**Proteins in crosslinked, sonicated input chromatin from mouse stem cells at the pre-ALT stage (rows 1–573 of 4590)**

Mouse stem cells were crosslinked with formaldehyde, and their chromatin was sonicated and cleared. The result served as the input for capturing telomeres with a labelled probe against the telomeric repeat (Proteomics of Isolated Chromatin segments). These cells come from the stage before the switch to alternative lengthening of telomeres (ALT), a telomerase-independent way of maintaining telomeres by recombination. Input material shows what the chromatin preparation contains before any telomere-specific enrichment.

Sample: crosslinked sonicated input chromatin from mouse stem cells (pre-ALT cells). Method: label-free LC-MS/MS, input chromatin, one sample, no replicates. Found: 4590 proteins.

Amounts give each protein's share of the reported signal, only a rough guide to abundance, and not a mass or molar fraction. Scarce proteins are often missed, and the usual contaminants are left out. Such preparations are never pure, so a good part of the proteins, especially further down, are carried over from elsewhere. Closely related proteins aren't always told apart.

| gene name | share (%) | known location |
| --- | --- | --- |
| H4c1 | 4.8 | nucleus and chromosome |
| Actg1/Actb | 4.2 | cytoplasm and cytoskeleton |
| H2bc7/Hist1h2bp/H2bc3/… | 4 | nucleus and chromosome |
| Hsp90aa1 | 2.4 | nucleus and cytoplasm |
| Hspa8 | 2.1 | cytoplasm and melanosome |
| Eef1a1 | 1.9 | cytoplasm and nucleus |
| Hist1h2ap/Hist1h2ao/Hist1h2an/… | 1.8 | nucleus and chromosome |
| Hsp90ab1 | 1.8 | cytoplasm and melanosome |
| Ncl | 1.2 | nucleus and nucleolus |
| Gapdh | 1.1 | cytoplasm and cytosol |
| Prdx1 | 1.1 | cytoplasm |
| Eno1 | 0.92 | cytoplasm and cell membrane |
| H1-3 | 0.75 | nucleus and chromosome |
| Pkm | 0.75 | cytoplasm and nucleus |
| Tuba1b | 0.73 | cytoplasm and cytoskeleton |
| Eif4a1 | 0.64 | cytoplasm and perinuclear region |
| Tubb4b/Tubb4a | 0.62 | cytoplasm and cytoskeleton |
| Ppia | 0.62 | cytoplasm and secreted |
| Hspd1 | 0.59 | mitochondrion |
| Npm1 | 0.57 | nucleus and nucleolus |
| Atp5f1a | 0.52 | mitochondrion and cell membrane |
| H3c2/H3c1 | 0.51 | nucleus and chromosome |
| Rps27a/Uba52/Ubb/… | 0.51 | cytoplasm and nucleus |
| Eef2 | 0.46 | cytoplasm and nucleus |
| Tkt | 0.45 |  |
| Atp5f1b | 0.44 | mitochondrion |
| Rps3 | 0.41 | cytoplasm and nucleus |
| Aldoa | 0.38 | cytoplasm and myofibril |
| Rps3a | 0.38 | cytoplasm and nucleus |
| Rps9 | 0.37 | cytoplasm and nucleus |
| Trim28 | 0.37 | nucleus |
| Rps16 | 0.36 | cytoplasm and nucleus |
| Hnrnpa2b1 | 0.36 | nucleus and nucleoplasm |
| Hspb1 | 0.35 | cytoplasm and nucleus |
| Hnrnpu | 0.35 | nucleus and chromosome |
| Ddx5 | 0.34 | nucleus and nucleolus |
| Eef1g | 0.33 |  |
| Rps20 | 0.33 | cytoplasm |
| Cltc | 0.32 | cytoplasmic vesicle membrane and membrane |
| Mybbp1a | 0.32 | nucleus and nucleolus |
| Cct8 | 0.32 | cytoplasm and cytoskeleton |
| Ran | 0.31 | nucleus and cytoplasm |
| Ywhae | 0.31 | nucleus and cytoplasm |
| Ahcy | 0.31 | cytoplasm and melanosome |
| Flnb | 0.3 | cytoplasm and cell cortex |
| Rpl7a | 0.3 | cytoplasm |
| Hspa4 | 0.3 | cytoplasm |
| Myh9 | 0.29 | cytoplasm and cytoskeleton |
| Rps4x | 0.29 | cytoplasm and nucleus |
| Ldha | 0.29 | cytoplasm |
| Fasn | 0.27 | cytoplasm and melanosome |
| Pgk1 | 0.27 | cytoplasm and cytosol |
| Rps25 | 0.27 | cytoplasm |
| Hnrnpk | 0.27 | cytoplasm and nucleus |
| Nme1 | 0.26 | cytoplasm and nucleus |
| Rpl8 | 0.26 | cytoplasm |
| Rpl13 | 0.26 | cytoplasm |
| Kpnb1 | 0.25 | cytoplasm and nucleus |
| Lmnb1 | 0.24 | nucleus |
| Hnrnpab | 0.24 | nucleus and cytoplasm |
| Hsp90b1 | 0.23 | endoplasmic reticulum and sarcoplasmic reticulum lumen |
| Krt8 | 0.23 | cytoplasm and nucleus |
| Stip1 | 0.23 | cytoplasm and nucleus |
| Rpl6 | 0.22 | cytoplasm and cytosol |
| Sfpq | 0.22 | nucleus and cytoplasm |
| Hnrnpm | 0.22 | nucleus |
| Hnrnpa1 | 0.22 | nucleus and cytoplasm |
| Pdia3 | 0.22 | endoplasmic reticulum and melanosome |
| Rps14 | 0.21 | cytoplasm and nucleus |
| Rps2 | 0.21 | cytoplasm and nucleus |
| Rpl5 | 0.21 | cytoplasm and nucleus |
| Rpl27 | 0.21 | cytoplasm and cytosol |
| Hspa5 | 0.2 | endoplasmic reticulum and melanosome |
| Igf2bp1 | 0.2 | nucleus and cytoplasm |
| Pabpc1 | 0.2 | cytoplasm and stress granule |
| Cct6a | 0.2 | cytoplasm |
| Sfn | 0.2 | cytoplasm and nucleus |
| Cct2 | 0.2 | cytoplasm |
| Slc25a4 | 0.2 | mitochondrion and membrane |
| Cct4 | 0.2 | cytoplasm and melanosome |
| Rack1 | 0.19 | cell membrane and cytoplasm |
| Tubb5 | 0.19 | cytoplasm and cytoskeleton |
| Hnrnpa3 | 0.19 | nucleus |
| H1-1 | 0.19 | nucleus and chromosome |
| Top2a | 0.19 | cytoplasm and nucleus |
| Prdx4 | 0.18 | cytoplasm and endoplasmic reticulum |
| Tm9sf4 | 0.18 | membrane and Golgi |
| Ddx21 | 0.18 | nucleus and nucleolus |
| Rpl23a | 0.18 | cytoplasm and nucleus |
| Mdh2 | 0.17 | mitochondrion |
| Dync1h1 | 0.17 | cytoplasm and cytoskeleton |
| Actn1 | 0.17 | cytoplasm and cytoskeleton |
| P4hb | 0.17 | endoplasmic reticulum and melanosome |
| Rps19 | 0.17 | cytoplasm and nucleus |
| Rpsa | 0.17 | cell membrane and cytoplasm |
| Cct3 | 0.17 | cytoplasm |
| Hnrnpf | 0.17 | nucleus and nucleoplasm |
| Rps8 | 0.17 | cytoplasm and membrane |
| Cfl1 | 0.16 | nucleus and cytoplasm |
| Rpl10a | 0.16 | cytoplasm |
| Hspe1 | 0.16 | mitochondrion |
| Eef1d | 0.16 | nucleus |
| Sptan1 | 0.16 | cytoplasm and cytoskeleton |
| Tcp1 | 0.16 | cytoplasm and cytosol |
| H1-5 | 0.16 | nucleus and chromosome |
| Cse1l | 0.16 | cytoplasm and nucleus |
| Rpl7 | 0.15 | cytoplasm |
| Rpl11 | 0.15 | nucleus and nucleolus |
| Cct7 | 0.15 | cytoplasm |
| Hspa9 | 0.15 | mitochondrion and nucleus |
| Pcbp1 | 0.15 | nucleus and cytoplasm |
| Rpl4 | 0.15 | cytoplasm |
| Rps18 | 0.14 | cytoplasm |
| Rpl31 | 0.14 | cytoplasm |
| Rcc2 | 0.14 | nucleus and nucleolus |
| Rps13 | 0.14 | cytoplasm and nucleus |
| Ddx39a | 0.14 | nucleus and cytoplasm |
| Dhx9 | 0.13 | nucleus and nucleoplasm |
| Pa2g4 | 0.13 | cytoplasm and nucleus |
| Flna | 0.13 | cytoplasm and cell cortex |
| Kars1 | 0.13 | cytoplasm and cytosol |
| Gart | 0.13 |  |
| Akr1b1 | 0.13 | cytoplasm |
| Hmgb2 | 0.13 | nucleus and chromosome |
| Uba1 | 0.13 | cytoplasm and mitochondrion |
| Prpf8 | 0.13 | nucleus |
| Ddb1 | 0.13 | cytoplasm and nucleus |
| Kpna2 | 0.13 | cytoplasm and nucleus |
| Ddx3x | 0.13 | cell membrane and nucleus |
| Glud1 | 0.13 | mitochondrion and endoplasmic reticulum |
| Ywhaz | 0.13 | cytoplasm and melanosome |
| Sptbn1 | 0.12 | cytoplasm and cytoskeleton |
| Tdh | 0.12 | mitochondrion |
| Plec | 0.12 | cytoplasm and cytoskeleton |
| Rps15a | 0.12 | cytoplasm and nucleus |
| Eif3a | 0.12 | cytoplasm and cytoskeleton |
| Cct5 | 0.12 | cytoplasm and cytoskeleton |
| Mcm5 | 0.12 | nucleus and chromosome |
| Rps11 | 0.12 | cytoplasm and nucleus |
| Msh6 | 0.12 | nucleus and chromosome |
| Eprs1 | 0.12 | cytoplasm and cytosol |
| Hnrnpl | 0.12 | nucleus and nucleoplasm |
| Cad | 0.12 | cytoplasm and nucleus |
| Prmt1 | 0.12 | nucleus and nucleoplasm |
| Eif3e | 0.12 | cytoplasm and nucleus |
| Actn4 | 0.12 | nucleus and cytoplasm |
| Phb2 | 0.12 | mitochondrion and cytoplasm |
| Mycn | 0.12 | nucleus |
| Mcm7 | 0.12 | nucleus and chromosome |
| Eif4g1 | 0.12 | cytoplasm and nucleus |
| Mcm3 | 0.12 | nucleus and chromosome |
| Khsrp | 0.11 | nucleus and cytoplasm |
| Rpl3 | 0.11 | nucleus and nucleolus |
| Nop56 | 0.11 | nucleus and nucleolus |
| Hnrnph1 | 0.11 | nucleus and nucleoplasm |
| Dars1 | 0.11 | cytoplasm |
| Tpm3-rs7 | 0.11 |  |
| Snrnp200 | 0.11 | nucleus |
| Rbmxl1 | 0.11 | nucleus |
| Xpo1 | 0.11 | cytoplasm and nucleus |
| Hnrnpc | 0.11 | nucleus |
| Rpl23 | 0.11 | cytoplasm |
| Parp1 | 0.11 | chromosome and nucleus |
| Srsf1 | 0.11 | cytoplasm and nucleus |
| Sumo2 | 0.1 | nucleus and pml body |
| Nasp | 0.1 | cytoplasm and nucleus |
| Rpl34 | 0.1 | cytoplasm and cytosol |
| Krt18 | 0.1 | nucleus and cytoplasm |
| Txn | 0.1 | nucleus and cytoplasm |
| Alyref | 0.1 | nucleus and cytoplasm |
| Got2 | 0.1 | mitochondrion and cell membrane |
| Serbp1 | 0.1 | cytoplasm and nucleus |
| Ipo5 | 0.1 | cytoplasm and nucleus |
| Fkbp4 | 0.099 | cytoplasm and cytosol |
| Vcp | 0.099 | cytoplasm and cytosol |
| Rpl17 | 0.098 | cytoplasm |
| Impdh2 | 0.098 | cytoplasm and nucleus |
| Phb1 | 0.097 | mitochondrion and nucleus |
| Rpl26 | 0.096 | cytoplasm |
| Set | 0.096 | cytoplasm and cytosol |
| Tpr | 0.096 | nucleus and nuclear pore complex |
| Rps5 | 0.095 | cytoplasm and nucleus |
| Mcm6 | 0.095 | nucleus and chromosome |
| Rpl27a | 0.095 | cytoplasm |
| Atic | 0.095 | cytoplasm and cytosol |
| Rpl18 | 0.093 | cytoplasm and cytosol |
| Msh2 | 0.093 | nucleus and chromosome |
| Gdi2 | 0.092 | cytoplasm and membrane |
| Eif3l | 0.092 | cytoplasm |
| Rpl19 | 0.091 | cytoplasm |
| Naca | 0.09 | cytoplasm and nucleus |
| Rpl30 | 0.09 | cytoplasm |
| Mthfd1 | 0.089 | cytoplasm |
| Psmd2 | 0.089 |  |
| Eif5a/Eif5a2 | 0.089 | cytoplasm and nucleus |
| Prpf19 | 0.088 | nucleus and nucleoplasm |
| Smarca5 | 0.088 | nucleus and chromosome |
| Eftud2 | 0.088 | nucleus |
| Ruvbl2 | 0.088 | nucleus and nucleoplasm |
| Psmd3 | 0.087 |  |
| H1-4 | 0.087 | nucleus and chromosome |
| Fus | 0.087 | nucleus |
| Hmgb1 | 0.087 | nucleus and cytoplasm |
| Psmd11 | 0.086 |  |
| Atp5pb | 0.086 | mitochondrion |
| Nudc | 0.085 | cytoplasm and cytoskeleton |
| Eif2s1 | 0.085 | cytoplasm and stress granule |
| Vcl | 0.084 | cell membrane and cell junction |
| Elavl1 | 0.083 | cytoplasm and nucleus |
| Polr3b | 0.082 | nucleus and cytoplasm |
| Ptbp1 | 0.082 | nucleus |
| Fbl | 0.082 | nucleus and nucleolus |
| Vdac2 | 0.081 | mitochondrion and membrane |
| Ywhag | 0.081 | cytoplasm and cytosol |
| Ctbp2 | 0.081 | nucleus and synapse |
| Tardbp | 0.081 | nucleus and cytoplasm |
| Aars1 | 0.08 | cytoplasm and nucleus |
| Lrpprc | 0.08 | mitochondrion and nucleus |
| Prdx2 | 0.079 | cytoplasm |
| Ahnak | 0.079 |  |
| Rars1 | 0.079 | cytoplasm and cytosol |
| Fscn1 | 0.078 | cytoplasm and cytosol |
| Rbbp7 | 0.077 | nucleus |
| Atxn10 | 0.076 | cytoplasm and perinuclear region |
| Mdn1 | 0.076 |  |
| Rpl22 | 0.076 | cytoplasm |
| Bzw1 | 0.076 |  |
| Eif3c | 0.076 | cytoplasm |
| Rpl13a | 0.076 | cytoplasm |
| Nop58 | 0.076 | nucleus and nucleolus |
| Rplp0 | 0.076 | nucleus and cytoplasm |
| Lasp1 | 0.075 | cytoplasm and cell cortex |
| Ass1 | 0.075 | cytoplasm and cytosol |
| Eef1b | 0.075 |  |
| Eif3b | 0.075 | cytoplasm and stress granule |
| Cdk1 | 0.074 | nucleus and cytoplasm |
| Rps12 | 0.074 | nucleus and nucleolus |
| Ybx3 | 0.074 | cytoplasm and nucleus |
| Tpi1 | 0.073 | cytoplasm |
| Caprin1 | 0.073 | cytoplasm and cytoplasmic ribonucleoprotein granule |
| Npepps | 0.073 | cytoplasm and cytosol |
| Psmb6 | 0.072 | cytoplasm and nucleus |
| Sf3b2 | 0.072 | nucleus |
| Rpl35a | 0.072 | cytoplasm |
| Supt16h | 0.072 | nucleus and chromosome |
| Nup93 | 0.072 | nucleus and nuclear pore complex |
| Vdac1 | 0.071 | mitochondrion and cell membrane |
| Fubp1 | 0.071 | nucleus |
| Mcm4 | 0.071 | nucleus and chromosome |
| Shmt2 | 0.071 | mitochondrion and cytoplasm |
| Raly | 0.07 | nucleus |
| Sf3b3 | 0.07 | nucleus |
| Rpl12 | 0.07 | cytoplasm |
| Nono | 0.07 | nucleus and nucleolus |
| Dhx15 | 0.07 | nucleus and nucleolus |
| Ppid | 0.069 | cytoplasm and nucleus |
| Pnp | 0.069 | cytoplasm |
| Immt | 0.069 | mitochondrion |
| Mat2a | 0.069 |  |
| Slc25a5 | 0.068 | mitochondrion and membrane |
| Rpl14 | 0.068 | cytoplasm |
| Tagln2 | 0.068 |  |
| St13 | 0.068 | cytoplasm |
| L1td1 | 0.068 |  |
| Eif4a3 | 0.067 | nucleus and cytoplasm |
| Calr | 0.067 | endoplasmic reticulum and cytoplasm |
| H2az2/H2az1 | 0.067 | nucleus and chromosome |
| Rab1a | 0.066 | Golgi and endoplasmic reticulum |
| Upf1 | 0.066 | cytoplasm and p-body |
| Srsf6 | 0.066 | nucleus |
| Snrpd3 | 0.065 | cytoplasm and cytosol |
| Sf3b1 | 0.065 | nucleus |
| Fabp3 | 0.064 | cytoplasm |
| Tfrc | 0.064 | cell membrane and melanosome |
| Gtpbp4 | 0.064 | nucleus and nucleolus |
| Srsf2 | 0.064 | nucleus and nucleoplasm |
| Ctnna1 | 0.063 | cytoplasm and cytoskeleton |
| Eif2s3x | 0.063 | cytoplasm and cytosol |
| Pcna | 0.063 | nucleus |
| Ddx17 | 0.063 | nucleus and nucleolus |
| Paics | 0.062 |  |
| Mdh1 | 0.062 | cytoplasm and cytosol |
| Psmb5 | 0.062 | cytoplasm and nucleus |
| Fxr1 | 0.061 | cytoplasm and cytoplasmic ribonucleoprotein granule |
| Mcm2 | 0.061 | nucleus and chromosome |
| Myh10 | 0.06 | cell projection and lamellipodium |
| Pebp1 | 0.06 | cytoplasm |
| Psmd12 | 0.06 |  |
| Pgam1 | 0.06 |  |
| Nop2 | 0.059 | nucleus and nucleolus |
| Sarnp | 0.059 | nucleus |
| Pcbp2 | 0.059 | nucleus and cytoplasm |
| Srrm2 | 0.059 | nucleus |
| Cand1 | 0.059 | cytoplasm and nucleus |
| Srsf3 | 0.058 | nucleus and cytoplasm |
| Numa1 | 0.058 | nucleus and nucleoplasm |
| Chd4 | 0.057 | nucleus and cytoplasm |
| Septin11 | 0.057 | cytoplasm and cytoskeleton |
| Psmd1 | 0.057 |  |
| Pgd | 0.057 | cytoplasm |
| Farsb | 0.056 | cytoplasm |
| Tufm | 0.056 | mitochondrion |
| Psma7 | 0.056 | cytoplasm and nucleus |
| Gcn1 | 0.056 | cytoplasm |
| Eif3i | 0.056 | cytoplasm |
| Shmt1 | 0.055 | cytoplasm |
| Tln1 | 0.055 | cell projection and ruffle membrane |
| Acta1/Actc1/Actg2/… | 0.055 | cytoplasm and cytoskeleton |
| Nup155 | 0.055 | nucleus and nuclear pore complex |
| Matr3 | 0.055 | nucleus |
| Ckb | 0.054 | cytoplasm and cytosol |
| Prdx6 | 0.054 | cytoplasm and lysosome |
| Lmna | 0.054 | nucleus and nucleoplasm |
| Ywhah | 0.054 | cytoplasm |
| Snd1 | 0.054 | cytoplasm and nucleus |
| Rps27l | 0.054 |  |
| Rpl21 | 0.054 | cytoplasm and cytosol |
| Ruvbl1 | 0.054 | nucleus and nucleoplasm |
| Krt19 | 0.053 |  |
| Sod1 | 0.053 | cytoplasm and nucleus |
| Rps6 | 0.053 | cytoplasm and nucleus |
| Lars1 | 0.053 | cytoplasm |
| Psma1 | 0.053 | cytoplasm and nucleus |
| Rpap3 | 0.052 |  |
| Mapk1 | 0.052 | cytoplasm and cytoskeleton |
| Phgdh | 0.052 |  |
| Anxa2 | 0.052 | secreted and extracellular space |
| Msn | 0.052 | cell membrane and cytoplasm |
| Etf1 | 0.051 | cytoplasm |
| Smc4 | 0.051 | nucleus and cytoplasm |
| Rpl15 | 0.051 | cytoplasm |
| Psmd13 | 0.051 |  |
| Psmc2 | 0.051 | cytoplasm |
| Apex1 | 0.051 | nucleus and nucleolus |
| Rpl24 | 0.05 | cytoplasm |
| Son | 0.05 | nucleus |
| Ppp1ca | 0.05 | cytoplasm and nucleus |
| Aldh2 | 0.05 | mitochondrion |
| Pfn1 | 0.05 | cytoplasm and cytoskeleton |
| Rpl29 | 0.05 | cytoplasm |
| G3bp1 | 0.049 | cytoplasm and cytosol |
| Smc2 | 0.049 | nucleus and cytoplasm |
| Cfdp1 | 0.049 | chromosome and centromere |
| Atp1a1 | 0.049 | cell membrane and basolateral cell membrane |
| Vim | 0.049 | cytoplasm and cytoskeleton |
| Iars1 | 0.049 | cytoplasm and cytosol |
| Pdcd11 | 0.048 | nucleus and nucleolus |
| Trap1 | 0.048 | mitochondrion |
| Tra2b | 0.048 | nucleus |
| Sdha | 0.048 | mitochondrion |
| Stmn1 | 0.048 | cytoplasm and cytoskeleton |
| Rplp2 | 0.048 |  |
| Lap3 | 0.047 | cytoplasm |
| Asns | 0.047 |  |
| Nedd4 | 0.047 | cytoplasm and nucleus |
| Rangap1 | 0.046 | cytoplasm and nucleus |
| Eif2a | 0.046 |  |
| Ogt | 0.046 | cytoplasm and nucleus |
| Hsph1 | 0.046 | cytoplasm and nucleus |
| Psmd8 | 0.046 |  |
| Tjp2 | 0.046 | cell junction and adherens junction |
| Adh5 | 0.046 | cytoplasm |
| Psma4 | 0.046 | cytoplasm and nucleus |
| Smc3 | 0.046 | nucleus and chromosome |
| Iqgap1 | 0.045 | cell membrane and nucleus |
| Cnot1 | 0.045 | cytoplasm and p-body |
| Eif2s2 | 0.045 | cytoplasm and cytosol |
| Aimp1 | 0.045 | nucleus and cytoplasm |
| Ranbp2 | 0.045 | nucleus and nuclear pore complex |
| H1-2 | 0.045 | nucleus and chromosome |
| Aco2 | 0.045 | mitochondrion |
| Gldc | 0.044 | mitochondrion |
| Atp6v1a | 0.044 | cytoplasm and cytosol |
| Hint1 | 0.044 | cytoplasm and nucleus |
| Uqcrc2 | 0.044 | mitochondrion |
| Gemin5 | 0.044 | nucleus and nucleoplasm |
| Acly | 0.044 | cytoplasm and cytosol |
| Ilf3 | 0.044 | nucleus and nucleolus |
| Atp2a2 | 0.043 | endoplasmic reticulum and sarcoplasmic reticulum membrane |
| Etfa | 0.043 | mitochondrion |
| Macf1 | 0.043 | cytoplasm and cytoskeleton |
| Grpel1 | 0.043 | mitochondrion |
| Myl12b/Myl9 | 0.042 |  |
| Thop1 | 0.042 | cytoplasm |
| Copb1 | 0.042 | cytoplasm and Golgi |
| Vars1 | 0.042 |  |
| Syncrip | 0.042 | nucleus and nucleoplasm |
| Psmc3 | 0.042 | cytoplasm and nucleus |
| Psma6 | 0.042 | cytoplasm and nucleus |
| Psmc1 | 0.042 | cytoplasm and nucleus |
| Hk2 | 0.041 | mitochondrion and cytoplasm |
| Psma3 | 0.041 | cytoplasm and nucleus |
| Prrc2c | 0.041 | cytoplasm and stress granule |
| Etfb | 0.041 | mitochondrion |
| Bub3 | 0.041 | nucleus and chromosome |
| Copa | 0.041 | cytoplasm and Golgi |
| Usp9x | 0.041 | cytoplasm and cytosol |
| Ranbp1 | 0.04 |  |
| Psmb1 | 0.04 | cytoplasm and nucleus |
| Ssb | 0.04 | nucleus |
| Snrpa | 0.04 | nucleus |
| Yars1 | 0.04 | cytoplasm and nucleus |
| Trip12 | 0.04 | nucleus and nucleoplasm |
| Smc1a | 0.04 | nucleus and chromosome |
| Hdac1 | 0.039 | nucleus |
| Rps10 | 0.039 | cytoplasm and nucleus |
| Psmc4 | 0.039 | cytoplasm and nucleus |
| Rbm14 | 0.039 | nucleus and nucleolus |
| Gsta4 | 0.039 | cytoplasm |
| Nup205 | 0.039 |  |
| Rps28 | 0.039 | cytoplasm and cytosol |
| Flnc | 0.039 | cytoplasm and membrane |
| Dnajc7 | 0.039 | cytoplasm and nucleus |
| Fubp3 | 0.038 |  |
| Cox6c | 0.038 | mitochondrion |
| Nolc1 | 0.038 | nucleus and nucleolus |
| Dstn | 0.038 |  |
| Nsun2 | 0.038 | nucleus and nucleolus |
| Nme2 | 0.038 | cytoplasm and cell projection |
| Heatr1 | 0.038 |  |
| Umps | 0.038 |  |
| Srsf7 | 0.038 | nucleus and cytoplasm |
| Ddx1 | 0.038 | nucleus and cytoplasm |
| Upp1 | 0.038 |  |
| Anxa6 | 0.038 | cytoplasm and melanosome |
| Atp5po | 0.037 | mitochondrion |
| Eif3d | 0.037 | cytoplasm |
| Gmps | 0.037 | cytoplasm and cytosol |
| Psmc6 | 0.037 | cytoplasm and nucleus |
| Ddx42 | 0.037 | cytoplasm and nucleus |
| Qars1 | 0.037 | cytoplasm and cytosol |
| Ywhaq | 0.037 | cytoplasm |
| Map4 | 0.037 | cytoplasm and cytoskeleton |
| Csde1 | 0.037 | cytoplasm and stress granule |
| Atp6v1b2 | 0.037 | apical cell membrane and melanosome |
| Lbr | 0.037 | nucleus and cytoplasm |
| Atp5f1c | 0.037 | mitochondrion |
| Ddx46 | 0.037 | nucleus and cajal body |
| Dnajc8 | 0.037 | nucleus |
| Elp3 | 0.037 | cytoplasm and nucleus |
| Mars1 | 0.037 | cytoplasm and cytosol |
| Wdr18 | 0.037 | nucleus and nucleolus |
| Srm | 0.036 |  |
| Rps27 | 0.036 | cytoplasm and nucleus |
| Arpc4 | 0.036 | cytoplasm and cytoskeleton |
| Pspc1 | 0.036 | nucleus and nucleolus |
| Rpl35 | 0.036 | cytoplasm |
| Psip1 | 0.036 | nucleus |
| Rnh1 | 0.036 | cytoplasm and nucleus |
| Gpi | 0.036 | cytoplasm and secreted |
| Ppib | 0.035 | endoplasmic reticulum and melanosome |
| Hells | 0.035 | nucleus |
| Rpa1 | 0.035 | nucleus and pml body |
| Psmc5 | 0.035 | cytoplasm and nucleus |
| Rps7 | 0.035 | cytoplasm and cytoskeleton |
| Api5 | 0.035 | nucleus and cytoplasm |
| Eif4b | 0.035 |  |
| Arpc2 | 0.035 | cytoplasm and cytoskeleton |
| Clic1 | 0.035 | nucleus and cytoplasm |
| Septin7 | 0.034 | cytoplasm and chromosome |
| Atxn2l | 0.034 | membrane and cytoplasm |
| Abce1 | 0.034 | cytoplasm and mitochondrion |
| Mapre1 | 0.034 | cytoplasm and cytoskeleton |
| Rps21 | 0.034 | cytoplasm and cytosol |
| Polr2b | 0.034 | nucleus |
| Ssrp1 | 0.034 | nucleus and chromosome |
| Usp5 | 0.034 | cytoplasm and stress granule |
| Sf3a1 | 0.034 | nucleus |
| Dis3 | 0.034 | cytoplasm and nucleus |
| Cap1 | 0.034 | cell membrane |
| Lamb1 | 0.034 | secreted and extracellular space |
| Utf1 | 0.033 | nucleus |
| Rif1 | 0.033 | nucleus and chromosome |
| Esd | 0.033 | cytoplasm and cytoplasmic vesicle |
| Strap | 0.033 | cytoplasm and nucleus |
| Ppm1g | 0.033 | nucleus and membrane |
| Hcfc1 | 0.033 | nucleus and cytoplasm |
| Rps23 | 0.033 | cytoplasm and cytosol |
| Nsf | 0.033 | cytoplasm |
| Mki67 | 0.033 | chromosome and nucleus |
| Cyb5r3 | 0.033 | endoplasmic reticulum and mitochondrion |
| Mov10 | 0.033 | cytoplasm and p-body |
| Tpm1 | 0.033 | cytoplasm and cytoskeleton |
| Fh | 0.033 | mitochondrion and cytoplasm |
| Myef2 | 0.033 | nucleus |
| Rbm25 | 0.033 | nucleus and cytoplasm |
| Ubr4 | 0.033 | cytoplasm and cytoskeleton |
| Actl6a | 0.033 | nucleus |
| Bop1 | 0.033 | nucleus and nucleolus |
| Pelp1 | 0.033 | nucleus and nucleolus |
| Taldo1 | 0.032 | nucleus and cytoplasm |
| Glrx3 | 0.032 | cytoplasm and cytosol |
| Atp5pd | 0.032 | mitochondrion |
| Eif5b | 0.032 | cytoplasm |
| Rpl10 | 0.032 | cytoplasm |
| Pdcd6ip | 0.032 | cytoplasm and cytosol |
| Rpn1 | 0.032 | endoplasmic reticulum |
| Polr2a | 0.032 | nucleus and cytoplasm |
| Ddx18 | 0.032 | nucleus and nucleolus |
| Utp20 | 0.032 | nucleus and nucleolus |
| Usp7 | 0.032 | nucleus and cytoplasm |
| Uba2 | 0.032 | cytoplasm and nucleus |
| Serpinh1 | 0.032 | endoplasmic reticulum |
| Cacybp | 0.032 | nucleus and cytoplasm |
| Tbcd | 0.032 | cell junction and tight junction |
| Smarcc1 | 0.031 | nucleus and cytoplasm |
| Psmd6 | 0.031 |  |
| Nup98 | 0.031 | nucleus and nuclear pore complex |
| Eif1a | 0.031 | cytoplasm |
| Anxa7 | 0.031 |  |
| Snrnp70 | 0.031 | nucleus and nucleoplasm |
| Cul4b | 0.031 | cytoplasm and nucleus |
| Hdlbp | 0.031 | cytoplasm and nucleus |
| Rbm39 | 0.031 | nucleus |
| Vps35 | 0.031 | cytoplasm and membrane |
| Tuba4a | 0.031 | cytoplasm and cytoskeleton |
| Tcof1 | 0.031 | nucleus and nucleolus |
| Nat10 | 0.031 | nucleus and nucleolus |
| Rpl38 | 0.031 | cytoplasm |
| Pfas | 0.031 | cytoplasm |
| Pabpc4 | 0.031 |  |
| Kif5b | 0.03 | cytoplasm and cytoskeleton |
| Lrrc59 | 0.03 | microsome membrane and endoplasmic reticulum |
| Akap12 | 0.03 | cytoplasm and cytoskeleton |
| Rrbp1 | 0.03 | endoplasmic reticulum |
| Snrpb2 | 0.03 | nucleus |
| Dnmt1 | 0.03 | nucleus and cytoplasm |
| Rrm1 | 0.03 | cytoplasm |
| Snu13 | 0.03 | nucleus and nucleolus |
| Ap1b1 | 0.03 | cytoplasmic vesicle and clathrin-coated vesicle membrane |
| Rab7a | 0.03 | cytoplasmic vesicle and phagosome membrane |
| Supt5h | 0.03 | nucleus |
| Rcc1 | 0.03 | nucleus and chromosome |
| Txnl1 | 0.03 | cytoplasm and nucleus |
| Ncapd2 | 0.03 | nucleus and cytoplasm |
| Gspt1 | 0.03 |  |
| Psma5 | 0.03 | cytoplasm and nucleus |
| Mpi | 0.03 | cytoplasm |
| Slc3a2 | 0.03 | apical cell membrane and cell membrane |
| Hdgf | 0.029 | nucleus and cytoplasm |
| Edc4 | 0.029 | cytoplasm and p-body |
| Acadm | 0.029 | mitochondrion |
| Septin2 | 0.029 | cytoplasm and cytoskeleton |
| Idh3a | 0.029 | mitochondrion |
| Cs | 0.029 | mitochondrion |
| Myl6 | 0.029 |  |
| Eif4g2 | 0.029 |  |
| Tars1 | 0.029 | cytoplasm |
| Rab5c | 0.029 | cell membrane and early endosome membrane |
| Tpm3 | 0.029 | cytoplasm and cytoskeleton |
| Hsd17b4 | 0.029 | peroxisome |
| Wdr12 | 0.029 | nucleus and nucleolus |
| Arf1/Arf3 | 0.029 | Golgi and synapse |
| Fkbp3 | 0.029 | nucleus |
| Nsfl1c | 0.029 | nucleus and Golgi |
| Tcea1 | 0.029 | nucleus |
| Eif3h | 0.029 | cytoplasm |
| Anp32b | 0.029 | nucleus |
| Pdlim1 | 0.029 | cytoplasm and cytoskeleton |
| Hat1 | 0.029 | nucleus and mitochondrion |
| Srrt | 0.029 | nucleus and nucleoplasm |
| Hars1 | 0.028 | cytoplasm |
| Huwe1 | 0.028 | cytoplasm and nucleus |
| Eif3g | 0.028 | cytoplasm and nucleus |
| Got1 | 0.028 | cytoplasm |
| Anln | 0.028 | nucleus and cytoplasm |
| Txnrd1 | 0.028 | cytoplasm |
| Thrap3 | 0.028 | nucleus and nucleoplasm |
| Ubtf | 0.028 | nucleus and nucleolus |
| Tjp1 | 0.028 | cell membrane and cell junction |
| Cox4i1 | 0.028 | mitochondrion |
| Ak2 | 0.028 | mitochondrion |
| Idh2 | 0.028 | mitochondrion |

Histones H4 and H2B are among the top three entries, and H2A, H1 and H3 also rank high, as expected for chromatin. Many abundant cytoplasmic proteins also rank near the top, including actin, HSP90, HSC70, elongation factors, glycolytic enzymes and ribosomal proteins, so this input closely resembles a whole-cell extract and is not a purified nuclear fraction. Values are each protein's share of the total protein intensity in the sample, not absolute amounts.